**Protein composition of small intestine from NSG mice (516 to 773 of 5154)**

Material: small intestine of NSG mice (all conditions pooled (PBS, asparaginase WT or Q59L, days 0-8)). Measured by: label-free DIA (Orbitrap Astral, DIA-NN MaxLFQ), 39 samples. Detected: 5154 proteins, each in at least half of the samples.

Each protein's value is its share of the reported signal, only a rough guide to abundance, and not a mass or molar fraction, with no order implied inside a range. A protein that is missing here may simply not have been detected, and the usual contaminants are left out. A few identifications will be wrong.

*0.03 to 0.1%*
- Aars1 – Alanine--tRNA ligase, cytoplasmic
- Adk – Adenosine kinase
- Adss2 – Adenylosuccinate synthetase isozyme 2
- Afg2a – ATPase family gene 2 protein homolog A
- Ahsa1 – Activator of 90 kDa heat shock protein ATPase homolog 1
- Aimp1 – Aminoacyl tRNA synthase complex-interacting multifunctional protein 1
- Ak3 – GTP:AMP phosphotransferase AK3, mitochondrial
- Aldh18a1 – Delta-1-pyrroline-5-carboxylate synthase
- Aldh1l1 – Cytosolic 10-formyltetrahydrofolate dehydrogenase
- Aldh3a2 – Aldehyde dehydrogenase family 3 member A2
- Anp32b – Acidic leucine-rich nuclear phosphoprotein 32 family member B
- Anxa11 – Annexin A11
- Anxa3 – Annexin A3
- Ap2a2 – AP-2 complex subunit alpha-2
- Apex1 – DNA repair nuclease/redox regulator APEX1
- Api5 – Apoptosis inhibitor 5
- Arcn1 – Coatomer subunit delta
- Arf6 – ADP-ribosylation factor 6
- Atp6v1e1 – V-type proton ATPase subunit E 1
- Basp1 – Brain acid soluble protein 1
- Bgn – Biglycan
- Ca2 – Carbonic anhydrase 2
- Capza1 – F-actin-capping protein subunit alpha-1
- Casp1 – Caspase-1
- Casp3 – Caspase-3
- Casp7 – Caspase-7
- Cast – Calpastatin
- Cct5 – T-complex protein 1 subunit epsilon
- Cct6a – T-complex protein 1 subunit zeta
- Cct8 – T-complex protein 1 subunit theta
- Ces1d – Carboxylesterase 1D
- Chdh – Choline dehydrogenase, mitochondrial
- Clint1 – Clathrin interactor 1
- Cmbl – Carboxymethylenebutenolidase homolog
- Coa3 – Cytochrome c oxidase assembly factor 3 homolog, mitochondrial
- Col6a3 – Collagen alpha-3(VI) chain
- Copb2 – Coatomer subunit beta'
- Csde1 – Cold shock domain-containing protein E1
- Ctnnbl1 – Beta-catenin-like protein 1
- Cyp4v2 – Cytochrome P450 4V2
- Ddb1 – DNA damage-binding protein 1
- Ddt – D-dopachrome decarboxylase
- Ddx1 – ATP-dependent RNA helicase DDX1
- Ddx17 – Probable ATP-dependent RNA helicase DDX17
- Ddx39b – Spliceosome RNA helicase Ddx39b
- Dhrs11 – Dehydrogenase/reductase SDR family member 11
- Dnajc25 – DnaJ homolog subfamily C member 25
- Dnajc3 – DnaJ homolog subfamily C member 3
- Dpysl2 – Dihydropyrimidinase-related protein 2
- Dsg2 – Desmoglein-2
- Dync1h1 – Cytoplasmic dynein 1 heavy chain 1
- Dync1i2 – Cytoplasmic dynein 1 intermediate chain 2
- Eci1 – Enoyl-CoA delta isomerase 1, mitochondrial
- Eif1 – Eukaryotic translation initiation factor 1
- Eif3b – Eukaryotic translation initiation factor 3 subunit B
- Eif3g – Eukaryotic translation initiation factor 3 subunit G
- Eif4a3 – Eukaryotic initiation factor 4A-III
- Epb41l3 – Band 4.1-like protein 3
- Fasn – Fatty acid synthase
- Ganab – Neutral alpha-glucosidase AB
- Gars1 – Glycine--tRNA ligase
- Ghitm – Growth hormone-inducible transmembrane protein
- Glod4 – Glyoxalase domain-containing protein 4
- Glrx – Glutaredoxin-1
- Gpa33 – Cell surface A33 antigen
- Gpt – Alanine aminotransferase 1
- Gstt3 – Glutathione S-transferase theta-3
- H1-5 – Histone H1.5
- Hdgfl3 – Hepatoma-derived growth factor-related protein 3
- Hibadh – 3-hydroxyisobutyrate dehydrogenase, mitochondrial
- Hmgcl – Hydroxymethylglutaryl-CoA lyase, mitochondrial
- Hnrnpa0 – Heterogeneous nuclear ribonucleoprotein A0
- Hnrnpr – Heterogeneous nuclear ribonucleoprotein Q
- Hsd17b4 – Peroxisomal multifunctional enzyme type 2
- Hspa1b/Hspa1a – Heat shock 70 kDa protein 1B
- Idh3a – Isocitrate dehydrogenase [NAD] subunit alpha, mitochondrial
- Idi1 – Isopentenyl-diphosphate Delta-isomerase 1
- Ifit3 – Interferon-induced protein with tetratricopeptide repeats 3
- Itga2b – Integrin alpha-IIb
- Jpt2 – Jupiter microtubule associated homolog 2
- Kars1 – Lysine--tRNA ligase
- Kng1 – Kininogen-1
- Kras – GTPase KRas
- Lima1 – LIM domain and actin-binding protein 1
- Lonp1 – Lon protease homolog, mitochondrial
- Lpcat3 – Lysophospholipid acyltransferase 5
- Lpp – Lipoma-preferred partner homolog
- Lrpprc – Leucine-rich PPR motif-containing protein, mitochondrial
- Lzic – Protein LZIC
- Mat2a – S-adenosylmethionine synthase isoform type-2
- Mcu – Calcium uniporter protein, mitochondrial
- Mif – Macrophage migration inhibitory factor
- Mrpl12 – Large ribosomal subunit protein bL12m
- Mrpl58 – Large ribosomal subunit protein mL62
- Mthfd1 – C-1-tetrahydrofolate synthase, cytoplasmic
- Mydgf – Myeloid-derived growth factor
- Ndufa5 – NADH dehydrogenase [ubiquinone] 1 alpha subcomplex subunit 5
- Ndufa6 – NADH dehydrogenase [ubiquinone] 1 alpha subcomplex subunit 6
- Ndufb3 – NADH dehydrogenase [ubiquinone] 1 beta subcomplex subunit 3
- Ndufb5 – NADH dehydrogenase [ubiquinone] 1 beta subcomplex subunit 5, mitochondrial
- Ndufb9 – NADH dehydrogenase [ubiquinone] 1 beta subcomplex subunit 9
- Ndufc2 – NADH dehydrogenase [ubiquinone] 1 subunit C2
- Ndufs1 – NADH-ubiquinone oxidoreductase 75 kDa subunit, mitochondrial
- Ndufs2 – NADH dehydrogenase [ubiquinone] iron-sulfur protein 2, mitochondrial
- Ndufs3 – NADH dehydrogenase [ubiquinone] iron-sulfur protein 3, mitochondrial
- Nnt – NAD(P) transhydrogenase, mitochondrial
- Nsfl1c – NSFL1 cofactor p47
- Nup93 – Nuclear pore complex protein Nup93
- Ostf1 – Osteoclast-stimulating factor 1
- Pafah1b1 – Platelet-activating factor acetylhydrolase IB subunit beta
- Papss2 – Bifunctional 3'-phosphoadenosine 5'-phosphosulfate synthase 2
- Pcnp – PEST proteolytic signal-containing nuclear protein
- Pdcd6 – Programmed cell death protein 6
- Pdia6 – Protein disulfide-isomerase A6
- Pgm2 – Phosphopentomutase
- Phb2 – Prohibitin-2
- Pkhd1l1 – Fibrocystin-L
- Plin3 – Perilipin-3
- Pnp – Purine nucleoside phosphorylase
- Ppp1r1b – Protein phosphatase 1 regulatory subunit 1B
- Prdx2 – Peroxiredoxin-2
- Prpf19 – Pre-mRNA-processing factor 19
- Psmb7 – Proteasome subunit beta type-7
- Psmb8 – Proteasome subunit beta type-8
- Psmc5 – 26S proteasome regulatory subunit 8
- Ptges3 – Prostaglandin E synthase 3
- Pzp – Pregnancy zone protein
- QNG1 – Queuosine 5'-phosphate N-glycosylase/hydrolase
- Rab18 – Ras-related protein Rab-18
- Rab5c – Ras-related protein Rab-5C
- Rab7a – Ras-related protein Rab-7a
- Rnf213 – E3 ubiquitin-protein ligase RNF213
- Rpl28 – Large ribosomal subunit protein eL28
- Rpl31 – Large ribosomal subunit protein eL31
- Rps27 – Small ribosomal subunit protein eS27
- Rps8 – Small ribosomal subunit protein eS8
- Rtcb – RNA-splicing ligase RtcB homolog
- Safb – Scaffold attachment factor B1
- Samhd1 – Deoxynucleoside triphosphate triphosphohydrolase SAMHD1
- Sarnp – SAP domain-containing ribonucleoprotein
- Scin – Scinderin
- Sdhb – Succinate dehydrogenase [ubiquinone] iron-sulfur subunit, mitochondrial
- Selenbp1 – Methanethiol oxidase
- Septin7 – Septin-7
- Serpina1a/Serpina1c – Alpha-1-antitrypsin 1-1
- Sf3b2 – Splicing factor 3B subunit 2
- Sfpq – Splicing factor, proline- and glutamine-rich
- Slc12a2 – Solute carrier family 12 member 2
- Smim24 – Small integral membrane protein 24
- Snrnp200 – U5 small nuclear ribonucleoprotein 200 kDa helicase
- Snrpa1 – U2 small nuclear ribonucleoprotein A'
- Snrpe – Small nuclear ribonucleoprotein E
- Spcs3 – Signal peptidase complex subunit 3
- Spr – Sepiapterin reductase
- Sqor – Sulfide:quinone oxidoreductase, mitochondrial
- Srm – Spermidine synthase
- Srsf3 – Serine/arginine-rich splicing factor 3
- Stat1 – Signal transducer and activator of transcription 1
- Tars1 – Threonine--tRNA ligase 1, cytoplasmic
- Tbc1d10a – TBC1 domain family member 10A
- Tm9sf2 – Transmembrane 9 superfamily member 2
- Tmod3 – Tropomodulin-3
- Tmpo – Lamina-associated polypeptide 2, isoforms alpha/zeta
- Tmx2 – Thioredoxin-related transmembrane protein 2
- Tpd52 – Tumor protein D52
- Tpm4 – Tropomyosin alpha-4 chain
- Trap1 – Heat shock protein 75 kDa, mitochondrial
- Trim28 – Transcription intermediary factor 1-beta
- Ube2m – NEDD8-conjugating enzyme Ubc12
- Ugt1a1 – UDP-glucuronosyltransferase 1A1
- Uqcrq – Cytochrome b-c1 complex subunit 8
- Vapa – Vesicle-associated membrane protein-associated protein A
- Wars1 – Tryptophan--tRNA ligase, cytoplasmic
- Xdh – Xanthine dehydrogenase/oxidase
- Znf207 – BUB3-interacting and GLEBS motif-containing protein ZNF207
- Zyx – Zyxin

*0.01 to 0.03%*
- Alad – Delta-aminolevulinic acid dehydratase
- Ap1b1 – AP-1 complex subunit beta-1
- Cd2ap – CD2-associated protein
- Cgn – Cingulin
- Clca1 – Calcium-activated chloride channel regulator 1
- Clybl – Citramalyl-CoA lyase, mitochondrial
- Copg1 – Coatomer subunit gamma-1
- Dars1 – Aspartate--tRNA ligase, cytoplasmic
- Dbt – Lipoamide acyltransferase component of branched-chain alpha-keto acid dehydrogenase complex, mitochondrial
- Ddost – Dolichyl-diphosphooligosaccharide--protein glycosyltransferase 48 kDa subunit
- Dnajb11 – DnaJ homolog subfamily B member 11
- Ehd1 – EH domain-containing protein 1
- Ehd4 – EH domain-containing protein 4
- Eif3a – Eukaryotic translation initiation factor 3 subunit A
- Eif4g1 – Eukaryotic translation initiation factor 4 gamma 1
- Elob – Elongin-B
- Eppk1 – Epiplakin
- Eprs1 – Bifunctional glutamate/proline--tRNA ligase
- Eps8l2 – Epidermal growth factor receptor kinase substrate 8-like protein 2
- Etfdh – Electron transfer flavoprotein-ubiquinone oxidoreductase, mitochondrial
- Fdps – Farnesyl pyrophosphate synthase
- G3bp2 – Ras GTPase-activating protein-binding protein 2
- Gale – UDP-glucose 4-epimerase
- Golm1 – Golgi membrane protein 1
- Got2 – Aspartate aminotransferase, mitochondrial
- Gpd1l – Glycerol-3-phosphate dehydrogenase 1-like protein
- Gpd2 – Glycerol-3-phosphate dehydrogenase, mitochondrial
- Gphn – Gephyrin
- Grpel1 – GrpE protein homolog 1, mitochondrial
- H2-L – H-2 class I histocompatibility antigen, L-D alpha chain
- Hadha – Trifunctional enzyme subunit alpha, mitochondrial
- Hmgb2 – High mobility group protein B2
- Hsd17b10 – 3-hydroxyacyl-CoA dehydrogenase type-2
- Hspa2 – Heat shock-related 70 kDa protein 2
- Hspg2 – Basement membrane-specific heparan sulfate proteoglycan core protein
- Idh2 – Isocitrate dehydrogenase [NADP], mitochondrial
- Idh3g – Isocitrate dehydrogenase [NAD] subunit gamma 1, mitochondrial
- Ifit1 – Antiviral innate immune response effector IFIT1
- Igtp – Immunity-related GTPase family M protein 3
- Impdh2 – Inosine-5'-monophosphate dehydrogenase 2
- Iqgap1 – Ras GTPase-activating-like protein IQGAP1
- Map2k2 – Dual specificity mitogen-activated protein kinase kinase 2
- Me1 – NADP-dependent malic enzyme
- Mesd – LRP chaperone MESD
- Metap1 – Methionine aminopeptidase 1
- Ndrg3 – Protein NDRG3
- Ndufa7 – NADH dehydrogenase [ubiquinone] 1 alpha subcomplex subunit 7
- Nmi – N-myc-interactor
- Nqo1 – NAD(P)H dehydrogenase [quinone] 1
- Ola1 – Obg-like ATPase 1
- Pak2 – Serine/threonine-protein kinase PAK 2
- Pbld2 – Phenazine biosynthesis-like domain-containing protein 2
- Pgp – Glycerol-3-phosphate phosphatase
- Pgrmc1 – Membrane-associated progesterone receptor component 1
- Pmm2 – Phosphomannomutase 2
- Pon3 – Serum paraoxonase/lactonase 3
- Prmt1 – Protein arginine N-methyltransferase 1
- Psma4 – Proteasome subunit alpha type-4
- Psmb2 – Proteasome subunit beta type-2
- Psmc4 – 26S proteasome regulatory subunit 6B
- Psmd1 – 26S proteasome non-ATPase regulatory subunit 1
- Psmd13 – 26S proteasome non-ATPase regulatory subunit 13
- Psme2 – Proteasome activator complex subunit 2
- Ptgr1 – Prostaglandin reductase 1
- Q91V76 – Ester hydrolase C11orf54 homolog
- Qars1 – Glutamine--tRNA ligase
- Rab14 – Ras-related protein Rab-14
- Rab2a – Ras-related protein Rab-2A
- Rbm14 – RNA-binding protein 14
- Rps13 – Small ribosomal subunit protein uS15
- Rps7 – Small ribosomal subunit protein eS7
- Sacm1l – Phosphatidylinositol-3-phosphatase SAC1
- Serpinh1 – Serpin H1
- Sf3b1 – Splicing factor 3B subunit 1
- Sgpl1 – Sphingosine-1-phosphate lyase 1
- Shmt1 – Serine hydroxymethyltransferase, cytosolic
- Sis – Sucrase-isomaltase, intestinal
- Srsf4 – Serine/arginine-rich splicing factor 4
- Tcea1 – Transcription elongation factor A protein 1
- Uggt1 – UDP-glucose:glycoprotein glucosyltransferase 1
- Upf1 – Regulator of nonsense transcripts 1
- Vdac1 – Non-selective voltage-gated ion channel VDAC1